## LPS 20:5

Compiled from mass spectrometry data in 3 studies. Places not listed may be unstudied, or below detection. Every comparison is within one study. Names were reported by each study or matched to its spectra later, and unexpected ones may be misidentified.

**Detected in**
• kidney (Mus musculus): 1 study
• liver (Mus musculus): 1 study
• blood serum (Rattus norvegicus): 1 study

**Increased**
• kidney of 8-10 week old male C57BL/6J mice; Fads2 knockout vs wild type: 1.9× (n=3)